# UPF3B, Smg4_UPF3 domain-containing protein in Gallus gallus [F1NQA5]

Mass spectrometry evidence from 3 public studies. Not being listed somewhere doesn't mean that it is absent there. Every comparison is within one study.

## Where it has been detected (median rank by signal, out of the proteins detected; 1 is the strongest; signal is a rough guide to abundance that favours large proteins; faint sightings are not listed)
* bursa of Fabricius (Gallus gallus with Reticuloendotheliosis virus)	no. 1700 of 5600 (1 study)
* midbrain	no. 2600 of 5800 (1 study)

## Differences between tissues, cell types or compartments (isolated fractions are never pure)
* migrasomes (collagen) vs cell body — Gallus gallus embryo cells — 1.3x lower (n=3)
* migrasomes (trypsin) vs cell body — Gallus gallus embryo cells — 1.4x lower (n=2)